Homo sapiens Condensin complex subunit 2 (NCAPH) (entries 1 to 269 of 809)

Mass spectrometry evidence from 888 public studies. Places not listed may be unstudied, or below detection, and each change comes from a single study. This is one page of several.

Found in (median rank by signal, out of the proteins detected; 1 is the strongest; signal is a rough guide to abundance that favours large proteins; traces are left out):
- Burkitt lymphoma tumor  #320 of 4900 (1 study)
- 1BR3-hTERT cells  #400 of 7400 (1 study)
- embryoid bodies  #400 of 7200 (1 study)
- SEM cells  #490 of 8100 (1 study)
- 1321N1 cells  #590 of 11000 (1 study)
- SNU-423 cells  #550 of 6600 (1 study)
- NALM-6 cells  #620 of 8100 (1 study)
- AC16 cells (Homo sapiens with Severe acute respiratory syndrome coronavirus 2)  #460 of 4400 (1 study)
- HK-2 cells (Homo sapiens with Severe acute respiratory syndrome coronavirus 2)  #470 of 4300 (1 study)
- LM2 cells  #620 of 7400 (1 study)
- VL-17A cells  #560 of 6100 (1 study)
- KBM-7 cells  #750 of 7500 (1 study)
- SNU-387 cells  #700 of 6300 (2 studies, 440 to 960)
- U1 cells (Homo sapiens with Human immunodeficiency virus 1)  #790 of 6400 (1 study)
- SNU-C5 cells (Homo sapiens with Escherichia coli)  #940 of 9100 (1 study)
- A549 cells (Homo sapiens with Simian adenovirus Y25 with Severe acute respiratory syndrome coronavirus 2)  #800 of 6400 (1 study)
- stem cell-derived cerebral organoids  #750 of 5600 (1 study)
- SNU-C5 cells  #900 of 8000 (1 study)
- BLM cells  #890 of 7700 (1 study)
- Patu-T cells  #550 of 2800 (1 study)
- OCI-Ly1 cells  #930 of 7900 (1 study)
- A549-hACE2 cells (Homo sapiens with Severe acute respiratory syndrome coronavirus 2)  #880 of 6700 (1 study)
- Hep3B2.1-7 cells  #880 of 6600 (1 study)
- QBI-293 cells  #940 of 7000 (1 study)
- SCaBER cells  #830 of 5400 (1 study)
- A549-hACE2 cells  #940 of 6700 (1 study)
- MEL202 R625G-DEG cells  #1000 of 7900 (1 study)
- HEL92.1.7 cells  #880 of 5800 (1 study)
- RC-K8 cells  #1000 of 7800 (1 study)
- DAOY cells  #910 of 5900 (2 studies, 740 to 1100)
- ERα-CALUX cells  #820 of 4700 (1 study)
- Flp-In T-REx 293 cells  #1100 of 8300 (1 study)
- U937 cells  #890 of 5400 (6 studies, 600 to 2600)
- 293T cells (Homo sapiens with Severe acute respiratory syndrome coronavirus 2)  #1100 of 7600 (1 study)
- JeKo-1 cells  #910 of 5500 (1 study)
- SaOS-2 cells  #1000 of 7000 (1 study)
- ML-2 cells  #950 of 5800 (1 study)
- HUVEC-CS cells  #960 of 5900 (1 study)
- KG-1a cells  #980 of 6000 (1 study)
- KARPAS-45 cells  #740 of 3400 (1 study)
- MM6 cells  #980 of 5900 (1 study)
- HAP1 cells  #1100 of 7000 (12 studies, middle half 840 to 1600)
- trophectoderm-like cells  #1200 of 8600 (1 study)
- JJN-3 cells  #1200 of 8400 (1 study)
- MDA-MB-231-LM2 cells  #990 of 5600 (1 study)
- hematopoietic stem cells  #780 of 3500 (1 study)
- SK-MEL-28 cells  #1400 of 11000 (1 study)
- CCRF-CEM cells  #810 of 3600 (1 study)
- lymphoma cell lines  #1300 of 9100 (1 study)
- fibroblasts (Homo sapiens with Murine respirovirus)  #1200 of 7300 (1 study)
- RS4;11 cells  #1000 of 5800 (1 study)
- EA.hy926 cells  #1200 of 7900 (2 studies, 1100 to 1300)
- LOUCY cells  #840 of 3600 (1 study)
- H9 embryonic stem cells  #940 of 4600 (1 study)
- A549 cells (Homo sapiens with Human adenovirus C serotype 5)  #1000 of 5600 (1 study)
- fibroblasts  #1100 of 6800 (5 studies, 350 to 4000)
- OCI cells  #750 of 2900 (1 study)
- B-ALL cells  #600 of 1800 (1 study)
- C-28/I2 cells  #870 of 3800 (1 study)
- LX-2 cells  #1200 of 7300 (2 studies, 1200 to 1300)
- U2OS cells  #1000 of 5200 (18 studies, middle half 720 to 1300)
- SD-1 cells  #1100 of 5700 (1 study)
- H460 cells  #990 of 4800 (2 studies, 410 to 1600)
- HFFF-TERT fibroblasts (Homo sapiens with human cytomegalovirus)  #1100 of 5800 (1 study)
- lymphoblastoid cells  #860 of 3600 (2 studies, 710 to 1000)
- NLF cells  #860 of 3600 (1 study)
- SET-2 cells  #1100 of 5900 (1 study)
- bone marrow reticulocytes  #610 of 1700 (1 study)
- HPB-ALL cells  #840 of 3200 (1 study)
- KG-1 cells  #1100 of 6000 (1 study)
- OCI-AML5 cells  #1100 of 5900 (1 study)
- renal proximal tubular epithelial cells (Homo sapiens with BK polyomavirus)  #1300 of 7500 (1 study)
- Jurkat cells  #1100 of 5900 (18 studies, middle half 950 to 1500)
- BEAS-2B cells  #1100 of 5100 (2 studies, 640 to 1500)
- HLE-B3 cells  #1000 of 4600 (1 study)
- HEK293A cells  #1000 of 4400 (1 study)
- SK-MEL-147 cells  #1400 of 8000 (1 study)
- mesenchymal stem cells  #1300 of 6900 (2 studies, 520 to 2000)
- A549-ACE2 cells  #1100 of 5700 (3 studies, 1100 to 1600)
- renal proximal tubular epithelial cells  #1300 of 7500 (1 study)
- NT2-D1 cells  #1100 of 4800 (1 study)
- mammary epithelial and breast cancer cell lines  #1000 of 4300 (1 study)
- Mono-Mac-6 cells  #1200 of 6000 (1 study)
- HEK293T cells  #1100 of 5200 (47 studies, middle half 920 to 1500)
- MCF7 and T47D cells  #1300 of 7400 (1 study)
- SIG-M5 cells  #1200 of 5800 (1 study)
- A549-ACE2 cells (Homo sapiens with Severe acute respiratory syndrome coronavirus 2)  #1200 of 5700 (3 studies, 1100 to 1600)
- OVCAR-8 cells  #1200 of 6000 (3 studies, 1000 to 1900)
- SW480 cells  #1300 of 6700 (8 studies, middle half 1100 to 1400)
- BeWo b30 cells  #1000 of 4000 (1 study)
- P12-ICHIKAWA cells  #910 of 3300 (1 study)
- neural progenitor cells  #1300 of 6500 (4 studies, 1000 to 2100)
- 293T cells  #1200 of 5400 (2 studies, 1100 to 1200)
- cultured breast cell line  #1300 of 6900 (1 study)
- KMS-34 cells  #1100 of 4700 (1 study)
- T24 cells  #1100 of 4400 (4 studies, 940 to 1900)
- SKM-1 cells  #1200 of 6000 (1 study)
- HEK293T cells (Homo sapiens with Severe acute respiratory syndrome coronavirus 2)  #1200 of 5200 (1 study)
- cancer-associated fibroblasts  #1300 of 6700 (2 studies, 540 to 2100)
- foreskin fibroblasts  #1400 of 7200 (1 study)
- HEK293T cells (Homo sapiens with Human immunodeficiency virus 1)  #460 of 800 (1 study)
- ovarian clear cell carcinoma cells  #1300 of 6100 (1 study)
- A549 cells (Homo sapiens with Influenza B virus)  #1200 of 5300 (1 study)
- urothelial cells  #1400 of 7500 (1 study)
- SKOV3-IP1 cells  #1300 of 6300 (1 study)
- bladder cancer cell lines  #1100 of 4900 (1 study)
- A431/CCKBR cells  #970 of 3500 (1 study)
- urothelial cells (Homo sapiens with BK polyomavirus)  #1400 of 7500 (1 study)
- NB1 cells  #1500 of 8300 (2 studies, 1000 to 2000)
- NCI-H23 cells  #1200 of 5400 (2 studies, 1100 to 1300)
- AMO-1 cells  #850 of 2600 (1 study)
- SW1990 cells  #1400 of 7000 (1 study)
- HFFF-TERT fibroblasts  #1400 of 6900 (2 studies, 1300 to 1400)
- A549 cells (Homo sapiens with Influenza A virus)  #1400 of 7100 (4 studies, 1200 to 2300)
- RKO cells  #1200 of 5600 (8 studies, middle half 1100 to 1600)
- UT-7 cells  #1300 of 5900 (1 study)
- GP2d cells  #1300 of 6200 (1 study)
- SW620 cells  #1400 of 6500 (5 studies, 1300 to 2400)
- WPMY-1 cells  #930 of 3100 (1 study)
- MO3.13 cells  #720 of 1800 (4 studies, 280 to 1100)
- NB4 cells  #1300 of 6000 (1 study)
- SW480 and SW620 cells  #1000 of 3700 (1 study)
- NBL-S cells  #1100 of 3900 (1 study)
- Flp-In 293 cells  #1500 of 7700 (1 study)
- cancer cell lines  #1400 of 6900 (2 studies, 1100 to 1700)
- A673 cells  #1300 of 5900 (2 studies)
- HFFF-TERT fibroblasts (Homo sapiens with Vaccinia virus)  #1400 of 6900 (2 studies, 1400 to 1500)
- MM.1S cells  #1300 of 5600 (8 studies, middle half 1100 to 1600)
- activated CD4+ T cells  #1000 of 3400 (1 study)
- HFE145 cells  #830 of 2400 (1 study)
- luminal progenitor cells  #1300 of 5800 (1 study)
- JHOC-5 cells  #1400 of 6900 (2 studies, 460 to 2400)
- MOLT-16 cells  #1000 of 3400 (1 study)
- RD cells (Homo sapiens with Enterovirus A71)  #880 of 2600 (1 study)
- PEER cells  #1000 of 3400 (1 study)
- SeAx cells  #1000 of 3500 (1 study)
- MOLT-4 cells  #1300 of 5600 (2 studies, 1200 to 1300)
- NCI-H1568 cells  #1500 of 7200 (1 study)
- astrocytes  #850 of 2400 (1 study)
- embryonic stem cells  #1500 of 7200 (5 studies, 1000 to 1900)
- KM12L4a cells  #1300 of 5600 (1 study)
- ALL-SIL cells  #1000 of 3300 (1 study)
- CD4+ T cells  #1500 of 7700 (3 studies, 1300 to 3600)
- A375R cells  #1300 of 5600 (1 study)
- U251 cells  #1300 of 5400 (3 studies, 1300 to 1600)
- OECM-1 cells  #1500 of 6700 (1 study)
- EGI-1 cells  #1400 of 5800 (1 study)
- SK-N-BE(2) cells  #1400 of 6600 (2 studies, 1300 to 1500)
- AC16 cells  #1400 of 6500 (2 studies, 1400 to 1500)
- Ramos cells  #1200 of 4500 (5 studies, 950 to 1700)
- LNCaP AI cells  #1500 of 6700 (1 study)
- NT2 cells  #1400 of 6100 (2 studies, 1100 to 1700)
- MDA-MB-231 cells  #1200 of 4100 (40 studies, middle half 920 to 1600)
- SK-N-BE(2) cells (Homo sapiens with Human alphaherpesvirus 3)  #1300 of 5600 (1 study)
- MDA-MB-468 cells  #1400 of 5600 (5 studies, 1300 to 1700)
- LS1034 cells  #1600 of 7900 (1 study)
- TEX cells  #1500 of 6800 (1 study)
- A375 cells  #1400 of 6000 (13 studies, middle half 1300 to 1800)
- Kasumi-1 cells  #1300 of 5000 (2 studies)
- NCI-H929 cells  #1700 of 8500 (1 study)
- A-498 cells  #1300 of 5300 (2 studies, 1300 to 1400)
- SH-SY5Y cells  #1600 of 7300 (14 studies, middle half 1300 to 2200)
- Mast97 cells  #1700 of 8700 (1 study)
- K029A cells  #1500 of 6600 (1 study)
- 143B cells  #1200 of 4500 (1 study)
- WM239A cells  #1600 of 7200 (1 study)
- NCM460 cells  #670 of 1300 (1 study)
- PL-21 cells  #1400 of 5700 (1 study)
- HSB-2 cells  #1100 of 3300 (1 study)
- MAST109 cells  #1700 of 8700 (1 study)
- A549 cells  #1500 of 6500 (24 studies, middle half 1200 to 2000)
- U-87 MG cells  #1600 of 7900 (2 studies, 1500 to 1800)
- NCH82 cells  #940 of 2600 (1 study)
- A431 cells  #1500 of 6200 (4 studies, 1300 to 2600)
- A1847 cells  #1200 of 4400 (1 study)
- BJ-5ta cells  #1500 of 6400 (1 study)
- HEK293 cells  #1400 of 5700 (50 studies, middle half 1100 to 1700)
- RPMI-8226 cells  #1500 of 6200 (2 studies, 900 to 2100)
- COR-L24 cells  #1800 of 8500 (1 study)
- KYSE-270 cells  #1700 of 8300 (1 study)
- Ewing sarcoma cells  #1600 of 7300 (1 study)
- CHP-212 cells  #840 of 1900 (1 study)
- TIG-3 cells  #1600 of 6700 (1 study)
- cervical squamous cell carcinoma cells  #1500 of 6300 (1 study)
- LS180 cells  #2000 of 11000 (1 study)
- HEL cells  #1400 of 5500 (1 study)
- diffuse intrinsic pontine glioma cells  #1000 of 2600 (1 study)
- DLD-1 cells  #1200 of 3800 (9 studies, middle half 940 to 2100)
- glioma stem cells  #1800 of 8500 (2 studies, 1100 to 2500)
- SCC13 cells  #1300 of 4400 (1 study)
- MD55A3 cells  #1700 of 7700 (1 study)
- induced pluripotent stem cells  #1700 of 7300 (18 studies, middle half 1400 to 2000)
- HCCLM3 cells  #1500 of 5800 (1 study)
- Caco-2 cells (Homo sapiens with Severe acute respiratory syndrome coronavirus 2)  #1400 of 5100 (4 studies, 1100 to 1700)
- GSC456 glioblastoma stem cells  #1700 of 7000 (1 study)
- LN-229 cells  #1100 of 2900 (1 study)
- Huh7 cells (Homo sapiens with MERS coronavirus)  #1700 of 6900 (1 study)
- MUTZ-3 cells  #1300 of 4200 (1 study)
- OV81.2 cells  #1700 of 7200 (1 study)
- T-REx-293 cells  #1700 of 7100 (2 studies, 1100 to 2300)
- UM-UC-3 cells  #1300 of 4100 (2 studies, 710 to 1900)
- SK-N-SH cells (Homo sapiens with Severe acute respiratory syndrome coronavirus 2)  #1400 of 4600 (1 study)
- RT-112 cells  #1000 of 2600 (2 studies, 920 to 1200)
- Ewing sarcoma xenograft tumors (Homo sapiens with Mus musculus)  #1500 of 5600 (1 study)
- THP-1 cells  #1500 of 5000 (16 studies, middle half 1200 to 1600)
- SUP-T1 cells  #1100 of 2700 (2 studies, 990 to 1200)
- RPE1 cells  #1300 of 3800 (4 studies, 970 to 2600)
- EOL-1 cells  #1600 of 5900 (1 study)
- T cells  #1300 of 4100 (4 studies, 620 to 1600)
- PNT1A cells  #1500 of 5300 (1 study)
- A2780 cells  #1800 of 7300 (3 studies, 1600 to 1800)
- hTERT RPE-1 cells  #1800 of 7100 (3 studies, 980 to 1800)
- Expi293F cells  #1200 of 3400 (1 study)
- NCI-H1975 cells  #1600 of 5500 (2 studies, 1500 to 1600)
- HCT-15 cells  #1600 of 5900 (2 studies, 1600 to 1700)
- neural stem cells  #1900 of 8400 (2 studies, 1900 to 2000)
- HPNE cells  #1500 of 4900 (1 study)
- LPS141 cells  #1700 of 6600 (1 study)
- HaCaT cells (Homo sapiens with Human alphaherpesvirus 1)  #1600 of 5800 (1 study)
- H1299 cells  #1800 of 7300 (3 studies, 1300 to 2600)
- Huh7 cells  #1900 of 7300 (10 studies, middle half 1700 to 2200)
- HEK293 Flp-In cells  #2000 of 8400 (1 study)
- iPSC-derived neural stem cells (Homo sapiens with Zika virus)  #840 of 1500 (1 study)
- CD4+ CAR-T cells  #1600 of 5100 (1 study)
- A549-ACE2 cells (Homo sapiens with Severe acute respiratory syndrome-related coronavirus)  #1700 of 5700 (1 study)
- PLB-985 cells  #1700 of 5900 (1 study)
- MOLM-13 cells  #1500 of 4800 (4 studies, 1100 to 2000)
- RD cells  #1900 of 7700 (2 studies, 1900 to 2000)
- MCF-7 cells  #1700 of 5600 (24 studies, middle half 1500 to 2000)
- naive pluripotent stem cells  #1500 of 4300 (1 study)
- H1792 cells  #1200 of 2900 (1 study)
- K562 cells  #1700 of 5900 (23 studies, middle half 1400 to 1900)
- pancreatic stellate cells  #1400 of 4200 (1 study)
- SUM159PT cells  #1700 of 5600 (5 studies, 1300 to 3100)
- 92-1 cells  #1200 of 2900 (1 study)
- THP-1 cells (Homo sapiens with Semliki Forest virus)  #1600 of 4900 (1 study)
- cultured cancer cells  #2100 of 8300 (1 study)
- iPSC-derived cardiomyocyte differentiation culture  #1500 of 4400 (1 study)
- HaCaT cells  #1600 of 4900 (6 studies, 960 to 2300)
- DU145 cells  #1800 of 6200 (2 studies, 1300 to 2200)
- HFE cells  #940 of 1700 (1 study)
- ES-2 cells  #1600 of 4800 (1 study)
- Caco-2 cells  #1700 of 5700 (4 studies, 1200 to 2000)
- imBMEP-A cells  #1400 of 3500 (1 study)
- ACHN cells  #1300 of 3400 (1 study)
- glioblastoma cells  #2000 of 7200 (3 studies, 1100 to 5400)
- SK-MEL-2 cells  #1900 of 6600 (1 study)
- SQ20B cells  #1300 of 3200 (1 study)
- Panc 10.05 cells  #1700 of 5500 (1 study)
- LM3 cells  #1700 of 5300 (1 study)
- T47D cells  #1700 of 5600 (5 studies, 1700 to 2600)
- skeletal muscle fibers  #1300 of 3200 (1 study)
- 22Rv1 cells  #1700 of 5100 (8 studies, middle half 1400 to 2000)
- HL-60 cells  #1800 of 5700 (3 studies, 750 to 2000)
- MNT-1 cells  #1800 of 5800 (2 studies, 1100 to 2400)
- GAMG cells  #1900 of 7000 (2 studies, 1100 to 2800)
- NCI-H1650 cells  #1400 of 3300 (1 study)
- CD8+ CAR-T cells  #1900 of 6400 (1 study)
- HMEC-1 cells  #1400 of 3300 (1 study)
- Hs 578T cells  #1800 of 5600 (2 studies, 1100 to 2500)
- iPSC-derived neural stem cells  #920 of 1500 (1 study)
- NCI-H292 cells  #1800 of 6000 (1 study)
- iPSC-derived neural stem cells (Homo sapiens with Dengue virus)  #920 of 1500 (1 study)
- HMC3 cells  #2100 of 8100 (2 studies, 1300 to 3000)
- Ishikawa cells  #1700 of 5400 (2 studies, 1300 to 2200)
- Panc-1 cells  #1900 of 6200 (6 studies, 990 to 2600)
- HMy2.C1R cells  #2100 of 7700 (1 study)
- iPS cells  #1500 of 3800 (4 studies, 1000 to 1900)
- CHME3 cells  #1500 of 3800 (1 study)